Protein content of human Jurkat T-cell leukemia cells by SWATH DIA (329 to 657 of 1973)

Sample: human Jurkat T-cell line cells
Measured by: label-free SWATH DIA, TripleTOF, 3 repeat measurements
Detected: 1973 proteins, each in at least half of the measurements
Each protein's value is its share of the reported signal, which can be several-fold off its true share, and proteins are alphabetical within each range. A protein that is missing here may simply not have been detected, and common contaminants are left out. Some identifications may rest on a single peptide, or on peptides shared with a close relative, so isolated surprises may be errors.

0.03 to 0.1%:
Alanine--tRNA ligase, cytoplasmic (AARS1); L-aminoadipate-semialdehyde dehydrogenase-phosphopantetheinyl transferase (AASDHPPT); ATP-binding cassette sub-family D member 3 (ABCD3); 3-ketoacyl-CoA thiolase, peroxisomal (ACAA1); Medium-chain specific acyl-CoA dehydrogenase, mitochondrial (ACADM); Acetyl-CoA acetyltransferase, mitochondrial (ACAT1); Apoptotic chromatin condensation inducer in the nucleus (ACIN1); Aconitate hydratase, mitochondrial (ACO2); Cytosolic acyl coenzyme A thioester hydrolase (ACOT7); Alpha-actinin-1 (ACTN1).
Aminoacyl tRNA synthase complex-interacting multifunctional protein 2 (AIMP2); AH receptor-interacting protein (AIP); Adenylate kinase 2, mitochondrial (AK2); Annexin A11 (ANXA11); Rho GDP-dissociation inhibitor 1 (ARHGDIA); Rho guanine nucleotide exchange factor 2 (ARHGEF2); Rho guanine nucleotide exchange factor 6 (ARHGEF6); Actin-related protein 2/3 complex subunit 4 (ARPC4); Sarcoplasmic/endoplasmic reticulum calcium ATPase 2 (ATP2A2); ATPase inhibitor, mitochondrial (ATP5IF1).
ATP synthase peripheral stalk subunit d, mitochondrial (ATP5PD); V-type proton ATPase 116 kDa subunit a 1 (ATP6V0A1); V-type proton ATPase catalytic subunit A (ATP6V1A); Ataxin-2-like protein (ATXN2L); Beta-2-microglobulin (B2M); B-cell receptor-associated protein 31 (BCAP31); Bcl-2-associated transcription factor 1 (BCLAF1); eIF5-mimic protein 2 (BZW1); Cullin-associated NEDD8-dissociated protein 1 (CAND1); Caprin-1 (CAPRIN1).
F-actin-capping protein subunit beta (CAPZB); Calcium-regulated heat-stable protein 1 (CARHSP1); Cysteine--tRNA ligase, cytoplasmic (CARS1); Chromobox protein homolog 5 (CBX5); Coiled-coil domain-containing protein 124 (CCDC124); Leukocyte surface antigen CD47 (CD47); Hsp90 co-chaperone Cdc37 (CDC37); Protein CDV3 homolog (CDV3); MICOS complex subunit MIC19 (CHCHD3); Chromodomain-helicase-DNA-binding protein 4 (CHD4).
Cold-inducible RNA-binding protein (CIRBP); Chloride intracellular channel protein 4 (CLIC4); Cytosolic non-specific dipeptidase (CNDP2); Cleavage and polyadenylation specificity factor subunit 7 (CPSF7); Exportin-2 (CSE1L); Tyrosine-protein kinase CSK (CSK); Cathepsin D (CTSD); CYFIP-related Rac1 interactor B (CYRIB); DAZ-associated protein 1 (DAZAP1); Drebrin-like protein (DBNL).
ATP-dependent RNA helicase DDX24 (DDX24); ATP-dependent RNA helicase DDX39A (DDX39A); Spliceosome RNA helicase DDX39B (DDX39B); Probable ATP-dependent RNA helicase DDX5 (DDX5); Diacylglycerol kinase alpha (DGKA); ATP-dependent RNA helicase A (DHX9); Protein diaphanous homolog 1 (DIAPH1); H/ACA ribonucleoprotein complex subunit DKC1 (DKC1); DnaJ homolog subfamily B member 1 (DNAJB1); DnaJ homolog subfamily B member 11 (DNAJB11).
Dedicator of cytokinesis protein 2 (DOCK2); Delta(3,5)-Delta(2,4)-dienoyl-CoA isomerase, mitochondrial (ECH1); Eukaryotic translation initiation factor 2 subunit 1 (EIF2S1); Eukaryotic translation initiation factor 2 subunit 2 (EIF2S2); Eukaryotic translation initiation factor 3 subunit B (EIF3B); Eukaryotic translation initiation factor 3 subunit C (EIF3C); Eukaryotic translation initiation factor 3 subunit G (EIF3G); Eukaryotic initiation factor 4A-III (EIF4A3); Eukaryotic translation initiation factor 4 gamma 1 (EIF4G1); Eukaryotic translation initiation factor 5 (EIF5).
Eukaryotic translation initiation factor 5B (EIF5B); ELAV-like protein 1 (ELAVL1); Alpha-enolase (ENO1); S-formylglutathione hydrolase (ESD); RNA-binding protein EWS (EWSR1); Oxaloacetate tautomerase FAHD2A, mitochondrial (FAHD2A); Phenylalanine--tRNA ligase beta subunit (FARSB); Formin-like protein 1 (FMNL1); FYN-binding protein 1 (FYB1); Ras GTPase-activating protein-binding protein 1 (G3BP1).
Gamma-aminobutyric acid receptor-associated protein-like 2 (GABARAPL2); Trifunctional purine biosynthetic protein adenosine-3 (GART); Rab GDP dissociation inhibitor beta (GDI2); Glutaminase kidney isoform, mitochondrial (GLS); Glutamate dehydrogenase 1, mitochondrial (GLUD1); Glia maturation factor gamma (GMFG); Guanine nucleotide-binding protein G(I)/G(S)/G(T) subunit beta-1 (GNB1); Guanine nucleotide-binding protein-like 3 (GNL3); GrpE protein homolog 1, mitochondrial (GRPEL1); Glutamate-rich WD repeat-containing protein 1 (GRWD1).
Eukaryotic peptide chain release factor GTP-binding subunit ERF3A (GSPT1); Glutathione reductase, mitochondrial (GSR); Hydroxyacylglutathione hydrolase, mitochondrial (HAGH); Hepatoma-derived growth factor-related protein 2 (HDGFL2); HLA class I histocompatibility antigen, A alpha chain (HLA-A); High mobility group protein HMG-I/HMG-Y (HMGA1); High mobility group protein B3 (HMGB3); Hydroxymethylglutaryl-CoA synthase, cytoplasmic (HMGCS1); Heterogeneous nuclear ribonucleoprotein A3 (HNRNPA3); Heterogeneous nuclear ribonucleoprotein F (HNRNPF).
Heterochromatin protein 1-binding protein 3 (HP1BP3); Hypoxanthine-guanine phosphoribosyltransferase (HPRT1); Putative heat shock protein HSP 90-alpha A4 (HSP90AA4P); Heat shock 70 kDa protein 1B (HSPA1B); 17S U2 SnRNP complex component HTATSF1 (HTATSF1); Isopentenyl-diphosphate Delta-isomerase 1 (IDI1); Integrin-linked kinase-associated serine/threonine phosphatase 2C (ILKAP); MICOS complex subunit MIC60 (IMMT); Ubiquitin-like protein ISG15 (ISG15); Integrin alpha-4 (ITGA4).
Integrin beta-1 (ITGB1); Integrin beta-2 (ITGB2); Kinectin (KTN1); Cytosol aminopeptidase (LAP3); LIM and SH3 domain protein 1 (LASP1); Delta(14)-sterol reductase LBR (LBR); Lymphoid enhancer-binding factor 1 (LEF1); Galectin-9 (LGALS9); Leucine-rich repeat flightless-interacting protein 1 (LRRFIP1); Mesencephalic astrocyte-derived neurotrophic factor (MANF).
MARCKS-related protein (MARCKSL1); DNA replication licensing factor MCM4 (MCM4); DNA replication licensing factor MCM6 (MCM6); Proliferation marker protein Ki-67 (MKI67); Metastasis-associated protein MTA2 (MTA2); Protein LYRIC (MTDH); Nucleosome assembly protein 1-like 4 (NAP1L4); NAD(P) transhydrogenase, mitochondrial (NNT); Nucleolar protein 58 (NOP58); GTPase NRas (NRAS).
Nuclear migration protein nudC (NUDC); Nuclear pore complex protein Nup50 (NUP50); NUT family member 2G (NUTM2G); Serine/threonine-protein kinase OSR1 (OXSR1); Poly [ADP-ribose] polymerase 1 (PARP1); Protein disulfide-isomerase A3 (PDIA3); ATP-dependent 6-phosphofructokinase, platelet type (PFKP); Phosphoglucomutase-1 (PGM1); Phosphopentomutase (PGM2); Polymerase delta-interacting protein 3 (POLDIP3).
Protein phosphatase 1G (PPM1G); Protein phosphatase 1 regulatory subunit 7 (PPP1R7); Serine/threonine-protein phosphatase 5 (PPP5C); Serine/threonine-protein phosphatase 6 catalytic subunit (PPP6C); Peroxiredoxin-5, mitochondrial (PRDX5); Peroxiredoxin-6 (PRDX6); Pre-mRNA-processing-splicing factor 8 (PRPF8); Ribose-phosphate pyrophosphokinase 1 (PRPS1); Proteasome subunit alpha type-4 (PSMA4); Proteasome subunit alpha type-5 (PSMA5).
Proteasome subunit beta type-1 (PSMB1); Proteasome subunit beta type-3 (PSMB3); Proteasome subunit beta type-8 (PSMB8); 26S proteasome regulatory subunit 4 (PSMC1); 26S proteasome regulatory subunit 7 (PSMC2); 26S proteasome non-ATPase regulatory subunit 1 (PSMD1); 26S proteasome non-ATPase regulatory subunit 14 (PSMD14); 26S proteasome non-ATPase regulatory subunit 2 (PSMD2); 26S proteasome non-ATPase regulatory subunit 4 (PSMD4); Serine/threonine-protein phosphatase 2A activator (PTPA).
Poly(U)-binding-splicing factor PUF60 (PUF60); Ras-related protein Rab-10 (RAB10); Ras-related protein Rab-18 (RAB18); Ras-related C3 botulinum toxin substrate 1 (RAC1); Rap1 GTPase-GDP dissociation stimulator 1 (RAP1GDS1); RNA-binding protein 12 (RBM12); RNA-binding protein 14 (RBM14); RNA-binding protein 4 (RBM4); RNA-binding motif protein, X chromosome (RBMX); CapZ-interacting protein (RCSD1).
Replication protein A 70 kDa DNA-binding subunit (RPA1); Large ribosomal subunit protein uL16 (RPL10); Large ribosomal subunit protein uL11 (RPL12); Large ribosomal subunit protein eL21 (RPL21); Large ribosomal subunit protein eL24 (RPL24); Large ribosomal subunit protein eL29 (RPL29); Large ribosomal subunit protein eL43 (RPL37A); Small ribosomal subunit protein uS15 (RPS13); Small ribosomal subunit protein uS8 (RPS15A); Small ribosomal subunit protein uS9 (RPS16).
Small ribosomal subunit protein eS17 (RPS17); Small ribosomal subunit protein eS24 (RPS24); Small ribosomal subunit protein uS14 (RPS29); Small ribosomal subunit protein eS6 (RPS6); RNA-splicing ligase RtcB homolog (RTCB); RuvB-like 1 (RUVBL1); RuvB-like 2 (RUVBL2); Histone deacetylase complex subunit SAP18 (SAP18); Serine--tRNA ligase, cytoplasmic (SARS1); DNA-binding protein SATB1 (SATB1).
Splicing factor 3A subunit 1 (SF3A1); Splicing factor, proline- and glutamine-rich (SFPQ); Sideroflexin-1 (SFXN1); Amino acid transporter heavy chain SLC3A2 (SLC3A2); U2 small nuclear ribonucleoprotein A' (SNRPA1); SNW domain-containing protein 1 (SNW1); Sorting nexin-12 (SNX12); Leukosialin (SPN); Signal recognition particle 9 kDa protein (SRP9); Serrate RNA effector molecule homolog (SRRT).
Lupus La protein (SSB); Succinate--CoA ligase [ADP-forming] subunit beta, mitochondrial (SUCLA2); Protein SGT1 homolog (SUGT1); TATA-binding protein-associated factor 2N (TAF15); Tubulin-folding cofactor B (TBCB); Very-long-chain enoyl-CoA reductase (TECR); Transferrin receptor protein 1 (TFRC); Thyroid hormone receptor-associated protein 3 (THRAP3); Translation machinery-associated protein 7 (TMA7); Transmembrane emp24 domain-containing protein 10 (TMED10).
Voltage-gated monoatomic cation channel TMEM109 (TMEM109); Lamina-associated polypeptide 2, isoforms beta/gamma (TMPO); Torsin-1A-interacting protein 1 (TOR1AIP1); Translationally-controlled tumor protein (TPT1); tRNA (uracil-5-)-methyltransferase homolog A (TRMT2A); Translin (TSN); Tetratricopeptide repeat protein 1 (TTC1); Thioredoxin domain-containing protein 5 (TXNDC5); Splicing factor U2AF 35 kDa subunit (U2AF1); Splicing factor U2AF 65 kDa subunit (U2AF2).
Ubiquitin-conjugating enzyme E2 S (UBE2S); Ubiquitin-conjugating enzyme E2 variant 2 (UBE2V2); UBX domain-containing protein 7 (UBXN7); Vesicle-associated membrane protein-associated protein A (VAPA); Transitional endoplasmic reticulum ATPase (VCP); Non-selective voltage-gated ion channel VDAC3 (VDAC3); Vacuolar protein sorting-associated protein 35 (VPS35); WD repeat-containing protein 1 (WDR1); Exportin-1 (XPO1); DNA repair protein XRCC1 (XRCC1).
Tyrosine--tRNA ligase, cytoplasmic (YARS1); Y-box-binding protein 1 (YBX1); Transcriptional repressor protein YY1 (YY1); BUB3-interacting and GLEBS motif-containing protein ZNF207 (ZNF207).

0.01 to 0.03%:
A0A0B4J2D5; 4-trimethylaminobutyraldehyde dehydrogenase (ALDH9A1); Annexin A1 (ANXA1); AP-1 complex subunit gamma-1 (AP1G1); Acylamino-acid-releasing enzyme (APEH); Adipocyte plasma membrane-associated protein (APMAP); Adenine phosphoribosyltransferase (APRT); Tyrosine-protein kinase BAZ1B (BAZ1B); Calnexin (CANX); T-cell surface glycoprotein CD3 gamma chain (CD3G); Cyclin-dependent kinase 1 (CDK1); Anamorsin (CIAPIN1); Clathrin interactor 1 (CLINT1); Carnitine O-palmitoyltransferase 1, liver isoform (CPT1A); Quinone oxidoreductase (CRYZ); Casein kinase II subunit beta (CSNK2B); Nucleolar RNA helicase 2 (DDX21); Dihydrolipoyl dehydrogenase, mitochondrial (DLD); DnaJ homolog subfamily C member 9 (DNAJC9); Deoxynucleotidyltransferase terminal-interacting protein 2 (DNTTIP2).
Developmentally-regulated GTP-binding protein 1 (DRG1); Enhancer of mRNA-decapping protein 4 (EDC4); Endothelial differentiation-related factor 1 (EDF1); Eukaryotic translation initiation factor 3 subunit L (EIF3L); Alpha-endosulfine (ENSA); Protein C-ets-1 (ETS1); Ezrin (EZR); Peptidyl-prolyl cis-trans isomerase FKBP8 (FKBP8); Neutral alpha-glucosidase AB (GANAB); Transcriptional repressor p66-alpha (GATAD2A); Aspartate aminotransferase, cytoplasmic (GOT1); GRB2-related adapter protein 2 (GRAP2); Glutathione S-transferase Mu 1 (GSTM1); Hydroxyacyl-coenzyme A dehydrogenase, mitochondrial (HADH); Heterogeneous nuclear ribonucleoprotein A/B (HNRNPAB); Histone PARylation factor 1 (HPF1); Isocitrate dehydrogenase [NAD] subunit alpha, mitochondrial (IDH3A); Importin-5 (IPO5); Inosine triphosphate pyrophosphatase (ITPA); Keratin, type I cytoskeletal 18 (KRT18).
Leupaxin (LPXN); Leucine-rich repeat-containing protein 47 (LRRC47); U6 snRNA-associated Sm-like protein LSm6 (LSM6); Mitogen-activated protein kinase 3 (MAPK3); Microtubule-associated protein RP/EB family member 2 (MAPRE2); Malectin (MLEC); MOB kinase activator 1A (MOB1A); c-Myc-binding protein (MYCBP); MYG1 exonuclease (MYG1); Myosin-10 (MYH10); Nascent polypeptide-associated complex subunit alpha, muscle-specific form (NACA); Nicotinamide phosphoribosyltransferase (NAMPT); Serine/threonine-protein kinase Nek9 (NEK9); Omega-amidase NIT2 (NIT2); Nucleoside diphosphate kinase A (NME1); Glycylpeptide N-tetradecanoyltransferase 1 (NMT1); Cancer-related nucleoside-triphosphatase (NTPCR); Platelet-activating factor acetylhydrolase IB subunit alpha1 (PAFAH1B3); 6-phosphogluconate dehydrogenase, decarboxylating (PGD); Phosphomevalonate kinase (PMVK).
Peptidyl-prolyl cis-trans isomerase-like 1 (PPIL1); Protein arginine N-methyltransferase 5 (PRMT5); Proteasome subunit beta type-5 (PSMB5); Tyrosine-protein phosphatase non-receptor type 6 (PTPN6); Ras-related protein Rab-11B (RAB11B); Ras-related protein Rab-1B (RAB1B); Splicing factor 45 (RBM17); Dolichyl-diphosphooligosaccharide--protein glycosyltransferase subunit 2 (RPN2); Small ribosomal subunit protein eS12 (RPS12); Scaffold attachment factor B1 (SAFB); SAM and SH3 domain-containing protein 3 (SASH3); ADP/ATP translocase 2 (SLC25A5); SAFB-like transcription modulator (SLTM); SWI/SNF complex subunit SMARCC2 (SMARCC2); Structural maintenance of chromosomes protein 4 (SMC4); Small nuclear ribonucleoprotein Sm D1 (SNRPD1); NHP2-like protein 1 (SNU13); Sorting nexin-3 (SNX3); FACT complex subunit SSRP1 (SSRP1); Threonine--tRNA ligase 1, cytoplasmic (TARS1).
Transcription factor A, mitochondrial (TFAM); Thymocyte nuclear protein 1 (THYN1); Nucleolysin TIAR (TIAL1); TIP41-like protein (TIPRL); TRAF3-interacting JNK-activating modulator (TRAF3IP3); tRNA methyltransferase 10 homolog C (TRMT10C); Tubulin--tyrosine ligase-like protein 12 (TTLL12); Thioredoxin (TXN); Thioredoxin reductase 1, cytoplasmic (TXNRD1); Ubiquitin-associated protein 2-like (UBAP2L); Uridine 5'-monophosphate synthase (UMPS); Vacuolar protein sorting-associated protein 4B (VPS4B); Vacuolar protein sorting-associated protein VTA1 homolog (VTA1); Xaa-Pro aminopeptidase 1 (XPNPEP1); Tyrosine-protein kinase ZAP-70 (ZAP70).